**klp-19 – Kinesin-like protein klp-19, Caenorhabditis elegans**

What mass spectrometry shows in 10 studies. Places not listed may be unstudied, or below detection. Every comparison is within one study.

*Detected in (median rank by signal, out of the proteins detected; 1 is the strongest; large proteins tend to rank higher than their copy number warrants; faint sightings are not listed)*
• embryo	no. 1200 of 1900 (1 study)
• young adult	no. 2600 of 5400 (1 study)
• whole animal	no. 3100 of 5000 (3 studies, 2600 to 3200)
• whole body	no. 3900 of 5800 (2 studies, 3600 to 4100)

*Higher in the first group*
• day 6 vs day 0, wild type, in insoluble protein aggregates from Caenorhabditis elegans: 2.5x (n=3)
• adult day 12 vs adult day 2, both control RNAi, in whole adult Caenorhabditis elegans worms fed E. coli HT115: 1.5x (n=5)

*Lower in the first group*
• UV-B (60 mJ/cm2, 6 h) vs mock treatment, in whole L1 larvae of Caenorhabditis elegans (wild type N2): 1.5x (n=5)
• tif-1A RNAi vs control RNAi at adult day 12, in whole adult Caenorhabditis elegans worms fed E. coli HT115: 1.6x (n=5)